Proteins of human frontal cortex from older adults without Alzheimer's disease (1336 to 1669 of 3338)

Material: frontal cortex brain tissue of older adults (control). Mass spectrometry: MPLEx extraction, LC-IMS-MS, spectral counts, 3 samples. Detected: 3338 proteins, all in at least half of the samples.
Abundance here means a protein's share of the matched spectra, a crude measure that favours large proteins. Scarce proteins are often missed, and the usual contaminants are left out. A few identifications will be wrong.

1336. ACP1 – Low molecular weight phosphotyrosine protein phosphatase — 0.017%
1337. COPS6 – COP9 signalosome complex subunit 6 — 0.017%
1338. HRAS – GTPase HRas — 0.017%
1339. RPS27A – Ubiquitin-ribosomal protein eS31 fusion protein — 0.017%
1340. FAM162A – Protein FAM162A — 0.016%
1341. ADAP1 – Arf-GAP with dual PH domain-containing protein 1 — 0.016%
1342. CASK – Peripheral plasma membrane protein CASK — 0.016%
1343. COPA – Coatomer subunit alpha — 0.016%
1344. DOCK3 – Dedicator of cytokinesis protein 3 — 0.016%
1345. NF1 – Neurofibromin — 0.016%
1346. GRIA3 – Glutamate receptor 3 — 0.016%
1347. CARS1 – Cysteine--tRNA ligase, cytoplasmic — 0.016%
1348. BAG6 – Large proline-rich protein BAG6 — 0.016%
1349. PLCG1 – 1-phosphatidylinositol 4,5-bisphosphate phosphodiesterase gamma-1 — 0.016%
1350. ABHD14B – Putative protein-lysine deacylase ABHD14B — 0.016%
1351. SUGT1 – Protein SGT1 homolog — 0.016%
1352. RANGAP1 – Ran GTPase-activating protein 1 — 0.016%
1353. ATP1B3 – Sodium/potassium-transporting ATPase subunit beta-3 — 0.016%
1354. MMUT – Methylmalonyl-CoA mutase, mitochondrial — 0.016%
1355. GPR158 – Metabotropic glycine receptor — 0.016%
1356. USO1 – General vesicular transport factor p115 — 0.016%
1357. DECR1 – 2,4-dienoyl-CoA reductase [(3E)-enoyl-CoA-producing], mitochondrial — 0.016%
1358. ADAM23 – Disintegrin and metalloproteinase domain-containing protein 23 — 0.016%
1359. TPPP3 – Tubulin polymerization-promoting protein family member 3 — 0.016%
1360. C2CD2L – Phospholipid transfer protein C2CD2L — 0.016%
1361. DNAJA3 – DnaJ homolog subfamily A member 3, mitochondrial — 0.016%
1362. UBAP2L – Ubiquitin-associated protein 2-like — 0.016%
1363. CSNK2B – Casein kinase II subunit beta — 0.016%
1364. MAPK8IP3 – C-Jun-amino-terminal kinase-interacting protein 3 — 0.016%
1365. WDR44 – WD repeat-containing protein 44 — 0.016%
1366. SERPINB6 – Serpin B6 — 0.016%
1367. FKBP2 – Peptidyl-prolyl cis-trans isomerase FKBP2 — 0.016%
1368. BCKDHA – 2-oxoisovalerate dehydrogenase subunit alpha, mitochondrial — 0.016%
1369. MECR – Enoyl-[acyl-carrier-protein] reductase, mitochondrial — 0.016%
1370. PGP – Glycerol-3-phosphate phosphatase — 0.016%
1371. SEC24B – Protein transport protein Sec24B — 0.016%
1372. AJM1 – Apical junction component 1 homolog — 0.016%
1373. PNPLA6 – Patatin-like phospholipase domain-containing protein 6 — 0.016%
1374. TFG – Protein TFG — 0.016%
1375. TOMM40 – Mitochondrial import receptor subunit TOM40 homolog — 0.016%
1376. BSG – Basigin — 0.016%
1377. CD59 – CD59 glycoprotein — 0.016%
1378. ANXA11 – Annexin A11 — 0.016%
1379. B4GAT1 – Beta-1,4-glucuronyltransferase 1 — 0.016%
1380. CA1 – Carbonic anhydrase 1 — 0.016%
1381. SRM – Spermidine synthase — 0.016%
1382. USP11 – Ubiquitin carboxyl-terminal hydrolase 11 — 0.016%
1383. PSMD5 – 26S proteasome non-ATPase regulatory subunit 5 — 0.016%
1384. GATM – Glycine amidinotransferase, mitochondrial — 0.016%
1385. PDK3 – [Pyruvate dehydrogenase (acetyl-transferring)] kinase isozyme 3, mitochondrial — 0.016%
1386. COTL1 – Coactosin-like protein — 0.016%
1387. SDR39U1 – Epimerase family protein SDR39U1 — 0.016%
1388. KGD4 – Alpha-ketoglutarate dehydrogenase component 4 — 0.016%
1389. SSB – Lupus La protein — 0.016%
1390. PAM – Peptidyl-glycine alpha-amidating monooxygenase — 0.016%
1391. GLRX – Glutaredoxin-1 — 0.016%
1392. TARS1 – Threonine--tRNA ligase 1, cytoplasmic — 0.016%
1393. SRSF1 – Serine/arginine-rich splicing factor 1 — 0.016%
1394. S100A11 – Protein S100-A11 — 0.016%
1395. APOD – Apolipoprotein D — 0.016%
1396. GRM5 – Metabotropic glutamate receptor 5 — 0.016%
1397. NT5E – 5'-nucleotidase — 0.016%
1398. NCALD – Neurocalcin-delta — 0.016%
1399. PIP4K2A – Phosphatidylinositol 5-phosphate 4-kinase type-2 alpha — 0.016%
1400. EIF3A – Eukaryotic translation initiation factor 3 subunit A — 0.015%
1401. RAB1B – Ras-related protein Rab-1B — 0.015%
1402. NID1 – Nidogen-1 — 0.015%
1403. CAMK1 – Calcium/calmodulin-dependent protein kinase type 1 — 0.015%
1404. TRIM3 – Tripartite motif-containing protein 3 — 0.015%
1405. ECPAS – Proteasome adapter and scaffold protein ECM29 — 0.015%
1406. PIP4K2C – Phosphatidylinositol 5-phosphate 4-kinase type-2 gamma — 0.015%
1407. ACADS – Short-chain specific acyl-CoA dehydrogenase, mitochondrial — 0.015%
1408. ATP5IF1 – ATPase inhibitor, mitochondrial — 0.015%
1409. PSMB2 – Proteasome subunit beta type-2 — 0.015%
1410. WIPI2 – WD repeat domain phosphoinositide-interacting protein 2 — 0.015%
1411. NMT1 – Glycylpeptide N-tetradecanoyltransferase 1 — 0.015%
1412. HTRA2 – Serine protease HTRA2, mitochondrial — 0.015%
1413. SERPINA3 – Alpha-1-antichymotrypsin — 0.015%
1414. RHOT1 – Mitochondrial Rho GTPase 1 — 0.015%
1415. COL18A1 – Collagen alpha-1(XVIII) chain — 0.015%
1416. C8orf82 – UPF0598 protein C8orf82 — 0.015%
1417. CYB5R1 – NADH-cytochrome b5 reductase 1 — 0.015%
1418. LZTFL1 – Leucine zipper transcription factor-like protein 1 — 0.015%
1419. CDV3 – Protein CDV3 homolog — 0.015%
1420. GNA11 – Guanine nucleotide-binding protein subunit alpha-11 — 0.015%
1421. EIF3I – Eukaryotic translation initiation factor 3 subunit I — 0.015%
1422. HACD3 – Very-long-chain (3R)-3-hydroxyacyl-CoA dehydratase 3 — 0.015%
1423. CEP170 – Centrosomal protein of 170 kDa — 0.015%
1424. GJA1 – Gap junction alpha-1 protein — 0.015%
1425. STX12 – Syntaxin-12 — 0.015%
1426. SH3BGRL3 – SH3 domain-binding glutamic acid-rich-like protein 3 — 0.015%
1427. RPA2 – Replication protein A 32 kDa subunit — 0.015%
1428. GCLC – Glutamate--cysteine ligase catalytic subunit — 0.015%
1429. ADK – Adenosine kinase — 0.015%
1430. TST – Thiosulfate sulfurtransferase — 0.015%
1431. PUDP – Pseudouridine-5'-phosphatase — 0.015%
1432. NDUFS5 – NADH dehydrogenase [ubiquinone] iron-sulfur protein 5 — 0.015%
1433. CRK – Adapter molecule crk — 0.015%
1434. TARDBP – TAR DNA-binding protein 43 — 0.015%
1435. HEPACAM – Hepatic and glial cell adhesion molecule — 0.015%
1436. MPP6_HUMAN – MAGUK p55 subfamily member 6 — 0.015%
1437. ABHD12 – Lysophosphatidylserine lipase ABHD12 — 0.015%
1438. ARF4 – ADP-ribosylation factor 4 — 0.015%
1439. STK32C – Serine/threonine-protein kinase 32C — 0.015%
1440. PRR36 – Proline-rich protein 36 — 0.015%
1441. HSBP1 – Heat shock factor-binding protein 1 — 0.015%
1442. DHRS7 – Dehydrogenase/reductase SDR family member 7 — 0.015%
1443. RHOG – Rho-related GTP-binding protein RhoG — 0.015%
1444. GLO1 – Lactoylglutathione lyase — 0.015%
1445. FMN2 – Formin-2 — 0.015%
1446. NUDC – Nuclear migration protein nudC — 0.015%
1447. ACYP2 – Acylphosphatase-2 — 0.015%
1448. SPARCL1 – SPARC-like protein 1 — 0.015%
1449. CAB39L – Calcium-binding protein 39-like — 0.015%
1450. RAP2B – Ras-related protein Rap-2b — 0.015%
1451. CORO7 – Coronin-7 — 0.015%
1452. SPTBN4 – Spectrin beta chain, non-erythrocytic 4 — 0.014%
1453. RABEP1 – Rab GTPase-binding effector protein 1 — 0.014%
1454. PSMD13 – 26S proteasome non-ATPase regulatory subunit 13 — 0.014%
1455. RPS16 – Small ribosomal subunit protein uS9 — 0.014%
1456. USP15 – Ubiquitin carboxyl-terminal hydrolase 15 — 0.014%
1457. SET – Protein SET — 0.014%
1458. FAF2 – FAS-associated factor 2 — 0.014%
1459. TBCA – Tubulin-specific chaperone A — 0.014%
1460. NDUFB1 – NADH dehydrogenase [ubiquinone] 1 beta subcomplex subunit 1 — 0.014%
1461. CD200 – OX-2 membrane glycoprotein — 0.014%
1462. AGAP3 – Arf-GAP with GTPase, ANK repeat and PH domain-containing protein 3 — 0.014%
1463. SEC31A – Protein transport protein Sec31A — 0.014%
1464. GSTK1 – Glutathione S-transferase kappa 1 — 0.014%
1465. NBEA – Neurobeachin — 0.014%
1466. INF2 – Inverted formin-2 — 0.014%
1467. FERMT2 – Fermitin family homolog 2 — 0.014%
1468. SNX30 – Sorting nexin-30 — 0.014%
1469. TKFC – Triokinase/FMN cyclase — 0.014%
1470. DNM2 – Dynamin-2 — 0.014%
1471. CD99L2 – CD99 antigen-like protein 2 — 0.014%
1472. KATNB1 – Katanin p80 WD40 repeat-containing subunit B1 — 0.014%
1473. IST1 – IST1 homolog — 0.014%
1474. PPP1R12A – Protein phosphatase 1 regulatory subunit 12A — 0.014%
1475. MAST3 – Microtubule-associated serine/threonine-protein kinase 3 — 0.014%
1476. LYPLA2 – Acyl-protein thioesterase 2 — 0.014%
1477. ATOX1 – Copper transport protein ATOX1 — 0.014%
1478. FUS – RNA-binding protein FUS — 0.014%
1479. INPP5A – Inositol polyphosphate-5-phosphatase A — 0.014%
1480. AVL9 – Late secretory pathway protein AVL9 homolog — 0.014%
1481. ARVCF – Splicing regulator ARVCF — 0.014%
1482. TMEM126A – Transmembrane protein 126A — 0.014%
1483. SHTN1 – Shootin-1 — 0.014%
1484. H3-3A – Histone H3.3 — 0.014%
1485. HDGFL3 – Hepatoma-derived growth factor-related protein 3 — 0.014%
1486. EIF3C/EIF3CL – Eukaryotic translation initiation factor 3 subunit C — 0.014%
1487. FSD1L – FSD1-like protein — 0.014%
1488. CDC42EP4 – Cdc42 effector protein 4 — 0.014%
1489. SACM1L – Phosphatidylinositol-3-phosphatase SAC1 — 0.014%
1490. CPNE3 – Copine-3 — 0.014%
1491. MARCKS – Myristoylated alanine-rich C-kinase substrate — 0.014%
1492. F213A_HUMAN – Redox-regulatory protein FAM213A — 0.014%
1493. APRT – Adenine phosphoribosyltransferase — 0.014%
1494. RPS3 – Small ribosomal subunit protein uS3 — 0.014%
1495. GBE1 – 1,4-alpha-glucan-branching enzyme — 0.014%
1496. DNAJB2 – DnaJ homolog subfamily B member 2 — 0.014%
1497. STUB1 – E3 ubiquitin-protein ligase CHIP — 0.014%
1498. PSMB4 – Proteasome subunit beta type-4 — 0.014%
1499. CP – Ceruloplasmin — 0.014%
1500. RAP1B – Ras-related protein Rap-1b — 0.014%
1501. SPR – Sepiapterin reductase — 0.014%
1502. CAPZA1 – F-actin-capping protein subunit alpha-1 — 0.014%
1503. DTD1 – D-aminoacyl-tRNA deacylase 1 — 0.014%
1504. TMX4 – Thioredoxin-related transmembrane protein 4 — 0.014%
1505. RPS12 – Small ribosomal subunit protein eS12 — 0.014%
1506. GABARAPL2 – Gamma-aminobutyric acid receptor-associated protein-like 2 — 0.014%
1507. SNX2 – Sorting nexin-2 — 0.014%
1508. CAMK4 – Calcium/calmodulin-dependent protein kinase type IV — 0.014%
1509. COL14A1 – Collagen alpha-1(XIV) chain — 0.014%
1510. H1-2 – Histone H1.2 — 0.014%
1511. H2AC18/H2AC20 – Histone H2A type 2-A — 0.014%
1512. ARL8A – ADP-ribosylation factor-like protein 8A — 0.014%
1513. AIMP1 – Aminoacyl tRNA synthase complex-interacting multifunctional protein 1 — 0.014%
1514. ANK1 – Ankyrin-1 — 0.014%
1515. GRM3 – Metabotropic glutamate receptor 3 — 0.014%
1516. LRRC40 – Leucine-rich repeat-containing protein 40 — 0.014%
1517. PIK3R1 – Phosphatidylinositol 3-kinase regulatory subunit alpha — 0.014%
1518. GPD1 – Glycerol-3-phosphate dehydrogenase [NAD(+)], cytoplasmic — 0.014%
1519. ARL15 – ADP-ribosylation factor-like protein 15 — 0.014%
1520. CXADR – Coxsackievirus and adenovirus receptor — 0.014%
1521. VPS16 – Vacuolar protein sorting-associated protein 16 homolog — 0.014%
1522. GRIN1 – Glutamate receptor ionotropic, NMDA 1 — 0.014%
1523. MTCL3 – Microtubule cross-linking factor 3 — 0.014%
1524. TSFM – Elongation factor Ts, mitochondrial — 0.014%
1525. RDX – Radixin — 0.014%
1526. PRKAB2 – 5'-AMP-activated protein kinase subunit beta-2 — 0.014%
1527. UBE2M – NEDD8-conjugating enzyme Ubc12 — 0.014%
1528. CPNE4 – Copine-4 — 0.014%
1529. PTRHD1 – Putative peptidyl-tRNA hydrolase PTRHD1 — 0.014%
1530. LARS1 – Leucine--tRNA ligase, cytoplasmic — 0.014%
1531. CN166_HUMAN – UPF0568 protein C14orf166 — 0.014%
1532. SCAMP3 – Secretory carrier-associated membrane protein 3 — 0.014%
1533. SLC4A1 – Band 3 anion transport protein — 0.014%
1534. GABBR2 – Gamma-aminobutyric acid type B receptor subunit 2 — 0.014%
1535. SLC44A2 – Choline transporter-like protein 2 — 0.014%
1536. NIF3L1 – NIF3-like protein 1 — 0.014%
1537. NIPSNAP3B – Protein NipSnap homolog 3B — 0.014%
1538. TMEM65 – Transmembrane protein 65 — 0.014%
1539. TFAM – Transcription factor A, mitochondrial — 0.014%
1540. RPL10A – Large ribosomal subunit protein uL1 — 0.014%
1541. PPP1R1B – Protein phosphatase 1 regulatory subunit 1B — 0.014%
1542. EIF4G1 – Eukaryotic translation initiation factor 4 gamma 1 — 0.014%
1543. SCARB2 – Lysosome membrane protein 2 — 0.014%
1544. WBP2 – WW domain-binding protein 2 — 0.014%
1545. SYT2 – Synaptotagmin-2 — 0.014%
1546. EXOC8 – Exocyst complex component 8 — 0.014%
1547. PRPSAP2 – Phosphoribosyl pyrophosphate synthase-associated protein 2 — 0.014%
1548. NDUFS6 – NADH dehydrogenase [ubiquinone] iron-sulfur protein 6, mitochondrial — 0.014%
1549. NOVA2 – RNA-binding protein Nova-2 — 0.014%
1550. ZYX – Zyxin — 0.014%
1551. LYPLAL1 – Lysophospholipase-like protein 1 — 0.014%
1552. AGRN – Agrin — 0.013%
1553. RPS19 – Small ribosomal subunit protein eS19 — 0.013%
1554. TIMM50 – Mitochondrial import inner membrane translocase subunit TIM50 — 0.013%
1555. NUDT21 – Cleavage and polyadenylation specificity factor subunit 5 — 0.013%
1556. FUBP1 – Far upstream element-binding protein 1 — 0.013%
1557. RAE1 – mRNA export factor RAE1 — 0.013%
1558. GABRB1 – Gamma-aminobutyric acid receptor subunit beta-1 — 0.013%
1559. SNX1 – Sorting nexin-1 — 0.013%
1560. MCTS1 – Malignant T-cell-amplified sequence 1 — 0.013%
1561. MTURN – Maturin — 0.013%
1562. SHC3 – SHC-transforming protein 3 — 0.013%
1563. ASTN1 – Astrotactin-1 — 0.013%
1564. RABGGTA – Geranylgeranyl transferase type-2 subunit alpha — 0.013%
1565. NOL3 – Nucleolar protein 3 — 0.013%
1566. DNAJA4 – DnaJ homolog subfamily A member 4 — 0.013%
1567. PSMD11 – 26S proteasome non-ATPase regulatory subunit 11 — 0.013%
1568. ANXA1 – Annexin A1 — 0.013%
1569. FKBP8 – Peptidyl-prolyl cis-trans isomerase FKBP8 — 0.013%
1570. PSMB5 – Proteasome subunit beta type-5 — 0.013%
1571. MYL6B – Myosin light chain 6B — 0.013%
1572. PSMB7 – Proteasome subunit beta type-7 — 0.013%
1573. ACTR10 – Actin-related protein 10 — 0.013%
1574. RAB11A – Ras-related protein Rab-11A — 0.013%
1575. RPN1 – Dolichyl-diphosphooligosaccharide--protein glycosyltransferase subunit 1 — 0.013%
1576. VPS13A – Intermembrane lipid transfer protein VPS13A — 0.013%
1577. VPS26A – Vacuolar protein sorting-associated protein 26A — 0.013%
1578. BRSK1 – Serine/threonine-protein kinase BRSK1 — 0.013%
1579. NDUFA3 – NADH dehydrogenase [ubiquinone] 1 alpha subcomplex subunit 3 — 0.013%
1580. PLCL2 – Inactive phospholipase C-like protein 2 — 0.013%
1581. COPG1 – Coatomer subunit gamma-1 — 0.013%
1582. DOCK4 – Dedicator of cytokinesis protein 4 — 0.013%
1583. EXOG – Nuclease EXOG, mitochondrial — 0.013%
1584. VPS50 – Syndetin — 0.013%
1585. MVD – Diphosphomevalonate decarboxylase — 0.013%
1586. LRSAM1 – E3 ubiquitin-protein ligase LRSAM1 — 0.013%
1587. CALU – Calumenin — 0.013%
1588. TSSC1_HUMAN – Protein TSSC1 — 0.013%
1589. CUL4B – Cullin-4B — 0.013%
1590. CPT2 – Carnitine O-palmitoyltransferase 2, mitochondrial — 0.013%
1591. GCN1 – Stalled ribosome sensor GCN1 — 0.013%
1592. RPL12 – Large ribosomal subunit protein uL11 — 0.013%
1593. GGT7 – Glutathione hydrolase 7 — 0.013%
1594. LGALS3 – Galectin-3 — 0.013%
1595. INPP1 – Inositol polyphosphate 1-phosphatase — 0.013%
1596. SAR1A – Small COPII coat GTPase SAR1A — 0.013%
1597. VPS29 – Vacuolar protein sorting-associated protein 29 — 0.013%
1598. COX7R_HUMAN – Cytochrome c oxidase subunit 7A-related protein, mitochondrial — 0.013%
1599. PSMB6 – Proteasome subunit beta type-6 — 0.013%
1600. ARMT1 – Damage-control phosphatase ARMT1 — 0.013%
1601. EIF4G2 – Eukaryotic translation initiation factor 4 gamma 2 — 0.013%
1602. UBA2 – SUMO-activating enzyme subunit 2 — 0.013%
1603. PLIN3 – Perilipin-3 — 0.013%
1604. USP46 – Ubiquitin carboxyl-terminal hydrolase 46 — 0.013%
1605. TTC1 – Tetratricopeptide repeat protein 1 — 0.013%
1606. ERLIN2 – Erlin-2 — 0.013%
1607. CRACDL – CRACD-like protein — 0.013%
1608. PSD – PH and SEC7 domain-containing protein 1 — 0.013%
1609. NUMBL/NUMB – Numb-like protein — 0.013%
1610. SBDS – Ribosome maturation protein SBDS — 0.013%
1611. OSBPL8 – Oxysterol-binding protein-related protein 8 — 0.013%
1612. WNK2 – Serine/threonine-protein kinase WNK2 — 0.013%
1613. MTX1 – Metaxin-1 — 0.013%
1614. GLRX5 – Glutaredoxin-related protein 5, mitochondrial — 0.013%
1615. SLC6A1 – Sodium- and chloride-dependent GABA transporter 1 — 0.013%
1616. NDUFA6 – NADH dehydrogenase [ubiquinone] 1 alpha subcomplex subunit 6 — 0.013%
1617. ARPC5L – Actin-related protein 2/3 complex subunit 5-like protein — 0.013%
1618. PDCD5 – Programmed cell death protein 5 — 0.013%
1619. MPP1 – 55 kDa erythrocyte membrane protein — 0.013%
1620. PTPRN2 – Receptor-type tyrosine-protein phosphatase N2 — 0.013%
1621. SLK – STE20-like serine/threonine-protein kinase — 0.013%
1622. CPNE1 – Copine-1 — 0.013%
1623. COPS7A – COP9 signalosome complex subunit 7a — 0.013%
1624. AGT – Angiotensinogen — 0.013%
1625. DYNLRB1 – Dynein light chain roadblock-type 1 — 0.013%
1626. UBQLN2 – Ubiquilin-2 — 0.013%
1627. RPL9 – Large ribosomal subunit protein uL6 — 0.013%
1628. VPS33A – Vacuolar protein sorting-associated protein 33A — 0.013%
1629. IRGQ – Immunity-related GTPase family Q protein — 0.013%
1630. SYHC_HUMAN – Histidine--tRNA ligase, cytoplasmic — 0.013%
1631. AGAP2 – Arf-GAP with GTPase, ANK repeat and PH domain-containing protein 2 — 0.013%
1632. HINT2 – Adenosine 5'-monophosphoramidase HINT2 — 0.013%
1633. GORASP2 – Golgi reassembly-stacking protein 2 — 0.013%
1634. EIF3F – Eukaryotic translation initiation factor 3 subunit F — 0.013%
1635. RAB4B – Ras-related protein Rab-4B — 0.013%
1636. PFDN5 – Prefoldin subunit 5 — 0.013%
1637. NDUFB4 – NADH dehydrogenase [ubiquinone] 1 beta subcomplex subunit 4 — 0.013%
1638. ATXN10 – Ataxin-10 — 0.013%
1639. RPA3 – Replication protein A 14 kDa subunit — 0.013%
1640. RPS9 – Small ribosomal subunit protein uS4 — 0.013%
1641. APBA1 – Amyloid-beta A4 precursor protein-binding family A member 1 — 0.013%
1642. STX7 – Syntaxin-7 — 0.013%
1643. FDPS – Farnesyl pyrophosphate synthase — 0.013%
1644. HP1BP3 – Heterochromatin protein 1-binding protein 3 — 0.013%
1645. GLRX3 – Glutaredoxin-3 — 0.013%
1646. SNX5 – Sorting nexin-5 — 0.013%
1647. KIF3A – Kinesin-like protein KIF3A — 0.013%
1648. S100A6 – Protein S100-A6 — 0.012%
1649. RAB3B – Ras-related protein Rab-3B — 0.012%
1650. MROH1 – Maestro heat-like repeat-containing protein family member 1 — 0.012%
1651. LRRC7 – Leucine-rich repeat-containing protein 7 — 0.012%
1652. EIF6 – Eukaryotic translation initiation factor 6 — 0.012%
1653. NGEF – Ephexin-1 — 0.012%
1654. SLC25A27 – Mitochondrial uncoupling protein 4 — 0.012%
1655. GFM1 – Elongation factor G, mitochondrial — 0.012%
1656. HCN1 – Potassium/sodium hyperpolarization-activated cyclic nucleotide-gated channel 1 — 0.012%
1657. ABHD16A – Phosphatidylserine lipase ABHD16A — 0.012%
1658. ACOT13 – Acyl-coenzyme A thioesterase 13 — 0.012%
1659. GLG1 – Golgi apparatus protein 1 — 0.012%
1660. MPC1 – Mitochondrial pyruvate carrier 1 — 0.012%
1661. ATPAF1 – ATP synthase mitochondrial F1 complex assembly factor 1 — 0.012%
1662. ESYT2 – Extended synaptotagmin-2 — 0.012%
1663. CCS – Copper chaperone for superoxide dismutase — 0.012%
1664. BDH2_HUMAN – 3-hydroxybutyrate dehydrogenase type 2 — 0.012%
1665. GFRA2 – GDNF family receptor alpha-2 — 0.012%
1666. PLPP3 – Phospholipid phosphatase 3 — 0.012%
1667. ASPSCR1 – Tether containing UBX domain for GLUT4 — 0.012%
1668. RANBP6 – Ran-binding protein 6 — 0.012%
1669. FMNL2 – Formin-like protein 2 — 0.012%